== Uncharacterized protein (Tc00.1047053506999.30), Trypanosoma cruzi ==

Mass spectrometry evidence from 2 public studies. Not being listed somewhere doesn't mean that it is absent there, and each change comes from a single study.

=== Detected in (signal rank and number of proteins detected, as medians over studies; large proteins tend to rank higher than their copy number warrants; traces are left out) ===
• cultured cells  no. 2000 of 3200 (1 study)
• epimastigotes  no. 4000 of 7500 (1 study)

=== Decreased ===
• Trypanosoma cruzi Sylvio X10 metacyclic trypomastigotes purified from culture vs Trypanosoma cruzi Sylvio X10 epimastigotes from axenic culture; metacyclic trypomastigotes vs epimastigotes: 3.3x (n=4)